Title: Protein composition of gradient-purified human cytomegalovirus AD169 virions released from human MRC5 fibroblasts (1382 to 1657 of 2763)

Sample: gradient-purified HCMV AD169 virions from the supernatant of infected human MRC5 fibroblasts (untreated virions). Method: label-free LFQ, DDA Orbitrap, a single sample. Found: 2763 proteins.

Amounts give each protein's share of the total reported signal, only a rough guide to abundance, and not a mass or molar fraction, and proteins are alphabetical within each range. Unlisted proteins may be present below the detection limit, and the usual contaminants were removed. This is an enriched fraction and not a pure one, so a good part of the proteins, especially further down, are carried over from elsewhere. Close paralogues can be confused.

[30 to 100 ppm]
  Short-chain specific acyl-CoA dehydrogenase, mitochondrial (ACADS) — known location: mitochondrion
  Mitotic checkpoint protein BUB3 (BUB3) — known location: nucleus and chromosome
  Coiled-coil and C2 domain-containing protein 1A (CC2D1A) — known location: cytoplasm and nucleus
  ATP-dependent RNA helicase DHX29 (DHX29) — known location: cytoplasm
  Eukaryotic translation initiation factor 3 subunit K (EIF3K) — known location: nucleus and cytoplasm
  Eukaryotic translation initiation factor 6 (EIF6) — known location: cytoplasm and nucleus
  ER membrane protein complex subunit 2 (EMC2) — known location: endoplasmic reticulum
  Endoplasmic reticulum-Golgi intermediate compartment protein 1 (ERGIC1) — known location: endoplasmic reticulum and Golgi
  Electron transfer flavoprotein-ubiquinone oxidoreductase, mitochondrial (ETFDH) — known location: mitochondrion
  NADPH:adrenodoxin oxidoreductase, mitochondrial (FDXR) — known location: mitochondrion
  NAD-dependent malic enzyme, mitochondrial (ME2) — known location: mitochondrion
  NADH dehydrogenase [ubiquinone] iron-sulfur protein 2, mitochondrial (NDUFS2) — known location: mitochondrion
  Omega-amidase NIT2 (NIT2) — known location: cytoplasm
  PDZ and LIM domain protein 1 (PDLIM1) — known location: cytoplasm and cytoskeleton
  Pyroglutamyl-peptidase 1 (PGPEP1) — known location: cytoplasm
  Endophilin-A2 (SH3GL1) — known location: cytoplasm and early endosome membrane
  SPRY domain-containing protein 7 (SPRYD7)
  V-type proton ATPase 116 kDa subunit a 3 (TCIRG1) — known location: membrane
  Cytochrome b-c1 complex subunit 7 (UQCRB) — known location: mitochondrion

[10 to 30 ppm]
  ATP-binding cassette sub-family D member 3 (ABCD3) — known location: peroxisome
  ATP-binding cassette sub-family F member 3 (ABCF3)
  Active breakpoint cluster region-related protein (ABR) — known location: cell projection and dendritic spine
  Acetyl-CoA carboxylase 1 (ACACA) — known location: cytoplasm and cytosol
  Complex I assembly factor ACAD9, mitochondrial (ACAD9) — known location: mitochondrion
  Angiotensin-converting enzyme (ACE) — known location: cell membrane and cytoplasm
  Low molecular weight phosphotyrosine protein phosphatase (ACP1) — known location: cytoplasm
  Disintegrin and metalloproteinase domain-containing protein 9 (ADAM9) — known location: cell membrane and secreted
  Adenylosuccinate synthetase isozyme 2 (ADSS2) — known location: cytoplasm and mitochondrion
  Glycogen debranching enzyme (AGL) — known location: cytoplasm
  Axin interactor, dorsalization-associated protein (AIDA)
  Aminoacyl tRNA synthase complex-interacting multifunctional protein 1 (AIMP1) — known location: nucleus and cytoplasm
  GTP:AMP phosphotransferase AK3, mitochondrial (AK3) — known location: mitochondrion
  Aldehyde dehydrogenase family 3 member A2 (ALDH3A2) — known location: microsome membrane and endoplasmic reticulum
  Methylmalonate-semialdehyde/malonate-semialdehyde dehydrogenase [acylating], mitochondrial (ALDH6A1) — known location: mitochondrion
  AP-3 complex subunit mu-1 (AP3M1) — known location: Golgi and cytoplasmic vesicle membrane
  DNA repair nuclease/redox regulator APEX1 (APEX1) — known location: nucleus and nucleolus
  Arf-GAP with Rho-GAP domain, ANK repeat and PH domain-containing protein 1 (ARAP1) — known location: cytoplasm and Golgi
  Rho GTPase-activating protein 5 (ARHGAP5) — known location: cytoplasm and cell membrane
  Rho guanine nucleotide exchange factor 1 (ARHGEF1) — known location: cytoplasm and membrane
  Rho guanine nucleotide exchange factor 10 (ARHGEF10)
  Rho guanine nucleotide exchange factor 2 (ARHGEF2) — known location: cytoplasm and cytoskeleton
  Activating signal cointegrator 1 complex subunit 3 (ASCC3) — known location: nucleus and cytoplasm
  Probable bifunctional dTTP/UTP pyrophosphatase/methyltransferase protein (ASMTL)
  Arginyl-tRNA--protein transferase 1 (ATE1) — known location: nucleus and cytoplasm
  Phospholipid-transporting ATPase IG (ATP11C) — known location: cell membrane and endoplasmic reticulum
  Endoplasmic reticulum transmembrane helix translocase (ATP13A1) — known location: endoplasmic reticulum
  V-type proton ATPase subunit C 1 (ATP6V1C1) — known location: cytoplasmic vesicle and secretory vesicle
  Large proline-rich protein BAG6 (BAG6) — known location: cytoplasm and cytosol
  Mitochondrial chaperone BCS1 (BCS1L) — known location: mitochondrion
  Biogenesis of lysosome-related organelles complex 1 subunit 6 (BLOC1S6) — known location: cytoplasm and membrane
  Complement C1r subcomponent (C1R) — known location: secreted and cell surface
  Complement C1s subcomponent (C1S) — known location: secreted and cell surface
  C2 domain-containing protein 5 (C2CD5) — known location: cytoplasmic vesicle membrane and cytoplasm
  Calcyclin-binding protein (CACYBP) — known location: nucleus and cytoplasm
  Calpain-5 (CAPN5)
  Caprin-1 (CAPRIN1) — known location: cytoplasm and cytoplasmic ribonucleoprotein granule
  Caspase-1 (CASP1) — known location: cytoplasm and cell membrane
  Catalase (CAT) — known location: peroxisome
  Carbonyl reductase [NADPH] 3 (CBR3) — known location: cytoplasm
  Coiled-coil domain-containing protein 80 (CCDC80) — known location: secreted and extracellular space
  Serine/threonine-protein kinase MRCK alpha (CDC42BPA) — known location: cytoplasm and cell projection
  Chitinase domain-containing protein 1 (CHID1) — known location: secreted and lysosome
  Cytoskeleton-associated protein 5 (CKAP5) — known location: cytoplasm and cytoskeleton
  Clathrin light chain B (CLTB) — known location: cytoplasmic vesicle membrane and membrane
  CKLF-like MARVEL transmembrane domain-containing protein 6 (CMTM6) — known location: cell membrane and early endosome membrane
  CB1 cannabinoid receptor-interacting protein 1 (CNRIP1)
  Procollagen galactosyltransferase 1 (COLGALT1) — known location: endoplasmic reticulum
  COMM domain-containing protein 1 (COMMD1) — known location: nucleus and cytoplasm
  COMM domain-containing protein 10 (COMMD10) — known location: cytoplasm and nucleus
  COP9 signalosome complex subunit 7a (COPS7A) — known location: cytoplasm and nucleus
  Cytochrome c oxidase subunit 6C (COX6C) — known location: mitochondrion
  Serine/threonine-protein phosphatase CPPED1 (CPPED1) — known location: cytoplasm
  Carboxypeptidase Z (CPZ) — known location: secreted and extracellular space
  Tyrosine-protein kinase CSK (CSK) — known location: cytoplasm and cell membrane
  Cysteine and glycine-rich protein 2 (CSRP2) — known location: nucleus
  Lanosterol 14-alpha demethylase (CYP51A1) — known location: endoplasmic reticulum and microsome membrane
  Major DNA-binding protein (DBP) from Human cytomegalovirus — known location: host nucleus
  Density-regulated protein (DENR) — known location: cytoplasm
  Disks large homolog 1 (DLG1) — known location: cell membrane and basolateral cell membrane
  DnaJ homolog subfamily C member 5 (DNAJC5) — known location: cytoplasm and cytosol
  DnaJ homolog subfamily C member 7 (DNAJC7) — known location: cytoplasm and nucleus
  Deoxyhypusine hydroxylase (DOHH)
  Developmentally-regulated GTP-binding protein 1 (DRG1) — known location: nucleus and cytoplasm
  Developmentally-regulated GTP-binding protein 2 (DRG2) — known location: nucleus and cytoplasm
  Dynein light chain Tctex-type 3 (DYNLT3) — known location: nucleus and cytoplasm
  Early endosome antigen 1 (EEA1) — known location: cytoplasm and early endosome membrane
  Translation initiation factor eIF2B subunit gamma (EIF2B3) — known location: cytoplasm and cytosol
  Translation initiation factor eIF2B subunit epsilon (EIF2B5) — known location: cytoplasm and cytosol
  Eukaryotic translation initiation factor 2 subunit 2 (EIF2S2) — known location: cytoplasm and cytosol
  Eukaryotic initiation factor 4A-III (EIF4A3) — known location: nucleus and cytoplasm
  Eukaryotic translation initiation factor 4H (EIF4H) — known location: cytoplasm and perinuclear region
  Echinoderm microtubule-associated protein-like 4 (EML4) — known location: cytoplasm and cytoskeleton
  Band 4.1-like protein 1 (EPB41L1) — known location: cytoplasm and cytoskeleton
  Epsin-1 (EPN1) — known location: cytoplasm and cell membrane
  Erbin (ERBIN) — known location: cell junction and hemidesmosome
  Protein NOXP20 (FAM114A1) — known location: cytoplasm
  Mitochondrial fission 1 protein (FIS1) — known location: mitochondrion and peroxisome
  Protein furry homolog-like (FRYL)
  GDP-L-fucose synthase (GFUS)
  Beta-galactosidase (GLB1) — known location: lysosome and cytoplasm
  Glutaminase kidney isoform, mitochondrial (GLS) — known location: mitochondrion and cytoplasm
  Glycolipid transfer protein (GLTP) — known location: cytoplasm
  Guanine nucleotide-binding protein G(I)/G(S)/G(O) subunit gamma-2 (GNG2) — known location: cell membrane
  Guanine nucleotide-binding protein-like 1 (GNL1)
  Golgi reassembly-stacking protein 2 (GORASP2) — known location: Golgi and endoplasmic reticulum
  COP9 signalosome complex subunit 1 (GPS1) — known location: cytoplasm and nucleus
  Gasdermin-E (GSDME) — known location: cell membrane and cytoplasm
  Glutathione S-transferase kappa 1 (GSTK1) — known location: peroxisome
  Histone H2B type 1-L (H2BC13) — known location: nucleus and chromosome
  HBS1-like protein (HBS1L) — known location: cytoplasm
  HEAT repeat-containing protein 5A (HEATR5A)
  Beta-hexosaminidase subunit alpha (HEXA) — known location: lysosome
  Adenosine 5'-monophosphoramidase HINT3 (HINT3) — known location: cytoplasm and nucleus
  HLA class I histocompatibility antigen, C alpha chain (HLA-C) — known location: cell membrane and endoplasmic reticulum
  Hydroxymethylglutaryl-CoA lyase, mitochondrial (HMGCL) — known location: mitochondrion and peroxisome
  Hydroxymethylglutaryl-CoA synthase, cytoplasmic (HMGCS1) — known location: cytoplasm
  Heterogeneous nuclear ribonucleoprotein U-like protein 2 (HNRNPUL2) — known location: nucleus
  Homer protein homolog 3 (HOMER3) — known location: cytoplasm and postsynaptic density
  Estradiol 17-beta-dehydrogenase 11 (HSD17B11) — known location: endoplasmic reticulum and lipid droplet
  Basement membrane-specific heparan sulfate proteoglycan core protein (HSPG2) — known location: secreted and extracellular space
  Cation-independent mannose-6-phosphate receptor (IGF2R) — known location: Golgi and endosome membrane
  IST1 homolog (IST1) — known location: cytoplasmic vesicle and cytoplasm
  Isovaleryl-CoA dehydrogenase, mitochondrial (IVD) — known location: mitochondrion
  GTPase KRas (KRAS) — known location: cell membrane and endomembrane system
  Trans-3-hydroxy-L-proline dehydratase (L3HYPDH)
  Lanosterol synthase (LSS) — known location: endoplasmic reticulum
  Acyl-protein thioesterase 1 (LYPLA1) — known location: cytoplasm and cell membrane
  Acyl-protein thioesterase 2 (LYPLA2) — known location: cytoplasm
  Cation-dependent mannose-6-phosphate receptor (M6PR) — known location: lysosome
  Melanoma-associated antigen D2 (MAGED2)
  Multiple coagulation factor deficiency protein 2 (MCFD2) — known location: endoplasmic reticulum and Golgi
  LRP chaperone MESD (MESD) — known location: endoplasmic reticulum
  Mesoderm-specific transcript homolog protein (MEST) — known location: endoplasmic reticulum
  eEF1A lysine and N-terminal methyltransferase (METTL13) — known location: cytoplasm and nucleus
  Major facilitator superfamily domain-containing protein 10 (MFSD10) — known location: nucleus and cell membrane
  MICOS complex subunit MIC13 (MICOS13) — known location: mitochondrion
  Myelin protein zero-like protein 1 (MPZL1) — known location: membrane
  Mas-related G-protein coupled receptor member F (MRGPRF) — known location: cell membrane
  Large ribosomal subunit protein bL12m (MRPL12) — known location: mitochondrion
  Monofunctional C1-tetrahydrofolate synthase, mitochondrial (MTHFD1L) — known location: mitochondrion
  Myotrophin (MTPN) — known location: cytoplasm and nucleus
  Matrix-remodeling-associated protein 7 (MXRA7) — known location: membrane
  N-alpha-acetyltransferase 10 (NAA10) — known location: cytoplasm and nucleus
  NEDD8-activating enzyme E1 regulatory subunit (NAE1) — known location: cell membrane
  Nicotinate phosphoribosyltransferase (NAPRT) — known location: cytoplasm and cytosol
  Neutral cholesterol ester hydrolase 1 (NCEH1) — known location: cell membrane and microsome
  Nucleolin (NCL) — known location: nucleus and nucleolus
  Protein NDRG3 (NDRG3)
  Adaptin ear-binding coat-associated protein 2 (NECAP2) — known location: cytoplasmic vesicle and clathrin-coated vesicle membrane
  Serine/threonine-protein kinase Nek9 (NEK9) — known location: cytoplasm and nucleus
  NHL repeat-containing protein 2 (NHLRC2) — known location: cytoplasm and cytosol
  Nuclear receptor-binding protein (NRBP1) — known location: cytoplasm and cell cortex
  Nucleobindin-2 (NUCB2) — known location: Golgi and membrane
  Nuclear pore complex protein Nup205 (NUP205) — known location: nucleus and nuclear pore complex
  Pannexin-1 (PANX1) — known location: cell membrane and endoplasmic reticulum
  Protein mono-ADP-ribosyltransferase PARP4 (PARP4) — known location: cytoplasm and nucleus
  Protein mono-ADP-ribosyltransferase PARP9 (PARP9) — known location: cytoplasm and cytosol
  PCI domain-containing protein 2 (PCID2) — known location: cytoplasm and nucleus
  Protein disulfide-isomerase A5 (PDIA5) — known location: endoplasmic reticulum
  PDZ and LIM domain protein 5 (PDLIM5) — known location: postsynaptic density and presynapse
  Peroxisomal membrane protein 11B (PEX11B) — known location: peroxisome
  Peroxisomal membrane protein PEX14 (PEX14) — known location: peroxisome
  GPI-anchor transamidase component PIGT (PIGT) — known location: endoplasmic reticulum
  Putative phospholipase B-like 2 (PLBD2) — known location: lysosome
  Pyridoxal phosphate homeostasis protein (PLPBP)
  Phosphomevalonate kinase (PMVK) — known location: cytoplasm and cytosol
  Inorganic pyrophosphatase 2, mitochondrial (PPA2) — known location: mitochondrion
  Protein phosphatase 1F (PPM1F)
  Protein phosphatase methylesterase 1 (PPME1)
  Serine/threonine-protein phosphatase 6 regulatory subunit 3 (PPP6R3) — known location: cytoplasm and nucleus
  cAMP-dependent protein kinase catalytic subunit beta (PRKACB) — known location: cytoplasm and cell membrane
  5'-AMP-activated protein kinase subunit gamma-1 (PRKAG1)
  Pre-mRNA-processing factor 19 (PRPF19) — known location: nucleus and nucleoplasm
  Phosphoribosyl pyrophosphate synthase-associated protein 2 (PRPSAP2)
  Serine protease 23 (PRSS23) — known location: secreted
  Prosaposin (PSAP) — known location: lysosome and secreted
  Proteasome subunit beta type-2 (PSMB2) — known location: cytoplasm and nucleus
  26S proteasome non-ATPase regulatory subunit 10 (PSMD10) — known location: cytoplasm and nucleus
  Transcriptional regulator protein Pur-beta (PURB) — known location: nucleus
  Pyrroline-5-carboxylate reductase 1, mitochondrial (PYCR1) — known location: mitochondrion
  Pyrroline-5-carboxylate reductase 2 (PYCR2) — known location: cytoplasm and mitochondrion
  Sulfhydryl oxidase 1 (QSOX1) — known location: Golgi and secreted
  Ras-related protein Rab-22A (RAB22A) — known location: endosome membrane and cell membrane
  Ras-related protein Rab-3D (RAB3D) — known location: cell membrane
  Rab3 GTPase-activating protein catalytic subunit (RAB3GAP1) — known location: cytoplasm and endoplasmic reticulum
  Rab3 GTPase-activating protein non-catalytic subunit (RAB3GAP2) — known location: cytoplasm and endoplasmic reticulum
  Rab GTPase-activating protein 1 (RABGAP1) — known location: cytoplasm and cytosol
  UV excision repair protein RAD23 homolog B (RAD23B) — known location: nucleus and cytoplasm
  DNA repair protein RAD50 (RAD50) — known location: nucleus and chromosome
  Ras-related protein Ral-B (RALB) — known location: cell membrane and midbody
  Ran GTPase-activating protein 1 (RANGAP1) — known location: cytoplasm and nucleus
  RNA-binding protein 3 (RBM3) — known location: nucleus and cytoplasm
  RAB11-binding protein RELCH (RELCH) — known location: recycling endosome and Golgi
  Reticulophagy regulator 3 (RETREG3) — known location: endoplasmic reticulum
  All-trans-retinol 13,14-reductase (RETSAT) — known location: endoplasmic reticulum
  Ribosomal protein eL22-like (RPL22L1)
  Large ribosomal subunit protein uL23 (RPL23A) — known location: cytoplasm and nucleus
  Ribosomal protein eL42-like (RPL36AL) — known location: cytoplasm
  Small ribosomal subunit protein eS4, Y isoform 1 (RPS4Y1)
  Regulatory-associated protein of mTOR (RPTOR) — known location: lysosome and cytoplasm
  Reticulon-3 (RTN3) — known location: endoplasmic reticulum and Golgi
  Protein S100-A13 (S100A13) — known location: cytoplasm and secreted
  Deoxynucleoside triphosphate triphosphohydrolase SAMHD1 (SAMHD1) — known location: nucleus and chromosome
  Serine--tRNA ligase, mitochondrial (SARS2) — known location: mitochondrion
  Myotubularin-related protein 5 (SBF1) — known location: cytoplasm and perinuclear region
  Secretory carrier-associated membrane protein 1 (SCAMP1) — known location: Golgi and recycling endosome membrane
  Septin-6 (SEPTIN6) — known location: cytoplasm and cytoskeleton
  Delta-sarcoglycan (SGCD) — known location: cell membrane and sarcolemma
  Adapter SH3BGRL (SH3BGRL) — known location: cytoplasm and cytosol
  Endophilin-B1 (SH3GLB1) — known location: cytoplasm and Golgi
  Superkiller complex protein 8 (SKIC8) — known location: nucleus and cytoplasm
  Solute carrier family 12 member 4 (SLC12A4) — known location: cell membrane
  Monocarboxylate transporter 1 (SLC16A1) — known location: cell membrane and basolateral cell membrane
  Metal cation symporter ZIP14 (SLC39A14) — known location: cell membrane and apical cell membrane
  Large neutral amino acids transporter small subunit 1 (SLC7A5) — known location: apical cell membrane and cell membrane
  Mothers against decapentaplegic homolog 3 (SMAD3) — known location: cytoplasm and nucleus
  Synaptosomal-associated protein 23 (SNAP23) — known location: cell membrane and synapse
  U5 small nuclear ribonucleoprotein 200 kDa helicase (SNRNP200) — known location: nucleus
  Small nuclear ribonucleoprotein Sm D1 (SNRPD1) — known location: cytoplasm and cytosol
  Small nuclear ribonucleoprotein Sm D2 (SNRPD2) — known location: cytoplasm and cytosol
  Small nuclear ribonucleoprotein Sm D3 (SNRPD3) — known location: cytoplasm and cytosol
  Small nuclear ribonucleoprotein E (SNRPE) — known location: cytoplasm and cytosol
  Sorting nexin-1 (SNX1) — known location: endosome membrane and Golgi
  Sorting nexin-17 (SNX17) — known location: cytoplasm and early endosome
  C-Jun-amino-terminal kinase-interacting protein 4 (SPAG9) — known location: cytoplasm and perinuclear region
  Sepiapterin reductase (SPR) — known location: cytoplasm
  Serine palmitoyltransferase 1 (SPTLC1) — known location: endoplasmic reticulum
  Signal recognition particle 14 kDa protein (SRP14) — known location: cytoplasm
  Striatin-3 (STRN3) — known location: cytoplasm and membrane
  Syntaxin-4 (STX4) — known location: cell membrane and cell projection
  Syntaxin-7 (STX7) — known location: early endosome membrane
  Succinate--CoA ligase [ADP-forming] subunit beta, mitochondrial (SUCLA2) — known location: mitochondrion
  Antigen peptide transporter 1 (TAP1) — known location: endoplasmic reticulum
  Antigen peptide transporter 2 (TAP2) — known location: endoplasmic reticulum
  Tubulin-specific chaperone A (TBCA) — known location: cytoplasm and cytoskeleton
  Tubulin-specific chaperone D (TBCD) — known location: cell junction and tight junction
  Testin (TES) — known location: cytoplasm and cell junction
  Thrombospondin-2 (THBS2)
  Thimet oligopeptidase (THOP1) — known location: cytoplasm
  Mitochondrial import inner membrane translocase subunit Tim9 (TIMM9) — known location: mitochondrion
  Tight junction protein 1 (TJP1) — known location: cell membrane and cell junction
  Transmembrane 9 superfamily member 3 (TM9SF3) — known location: membrane
  Protein lifeguard 3 (TMBIM1) — known location: membrane and lysosome
  Transmembrane emp24 domain-containing protein 5 (TMED5) — known location: endoplasmic reticulum and Golgi
  Cell cycle control protein 50A (TMEM30A) — known location: membrane and cell membrane
  Transmembrane protein 33 (TMEM33) — known location: endoplasmic reticulum and melanosome
  Transmembrane protein 87A (TMEM87A) — known location: cell membrane and Golgi
  Torsin-1A (TOR1A) — known location: endoplasmic reticulum and nucleus
  Torsin-1A-interacting protein 2 (TOR1AIP2) — known location: endoplasmic reticulum and nucleus
  Quinone oxidoreductase PIG3 (TP53I3)
  Tropomyosin alpha-1 chain (TPM1) — known location: cytoplasm and cytoskeleton
  Trafficking protein particle complex subunit 5 (TRAPPC5) — known location: Golgi and endoplasmic reticulum
  TRIO and F-actin-binding protein (TRIOBP) — known location: nucleus and cytoplasm
  Tetraspanin-6 (TSPAN6) — known location: membrane
  Thioredoxin domain-containing protein 17 (TXNDC17) — known location: cytoplasm
  NEDD8-activating enzyme E1 catalytic subunit (UBA3)
  Ubiquitin-conjugating enzyme E2 D2 (UBE2D2)
  Ubiquitin/ISG15-conjugating enzyme E2 L6 (UBE2L6)
  NEDD8-conjugating enzyme Ubc12 (UBE2M)
  Ubiquitin-conjugating enzyme E2 variant 1 (UBE2V1) — known location: nucleus
  Ubiquitin-conjugating enzyme E2 Z (UBE2Z) — known location: cytoplasm and nucleus
  UBX domain-containing protein 1 (UBXN1) — known location: cytoplasm
  UBX domain-containing protein 6 (UBXN6) — known location: cytoplasm and cytosol
  Immediate early protein IE1 (UL123) from Human cytomegalovirus — known location: host nucleus
  Uncharacterized protein UL128 (UL128) from Human cytomegalovirus — known location: virion membrane
  Protein UL96 (UL96) from Human cytomegalovirus — known location: virion
  Uridine 5'-monophosphate synthase (UMPS)
  Uncharacterized protein HQLF3 (US1) from Human cytomegalovirus
  Tegument protein US24 (US24) from Human cytomegalovirus — known location: virion tegument
  Vesicle-associated membrane protein-associated protein A (VAPA) — known location: endoplasmic reticulum and cell membrane
  Vacuolar protein sorting-associated protein 16 homolog (VPS16) — known location: late endosome membrane and lysosome
  WD repeat-containing protein 11 (WDR11) — known location: cytoplasm and cytoskeleton
  WD repeat-containing protein 44 (WDR44) — known location: cytoplasm and cytosol
  Protein Wnt-5a (WNT5A) — known location: secreted and extracellular space
  Tyrosine--tRNA ligase, mitochondrial (YARS2) — known location: mitochondrion
  Zyxin (ZYX) — known location: cytoplasm and cytoskeleton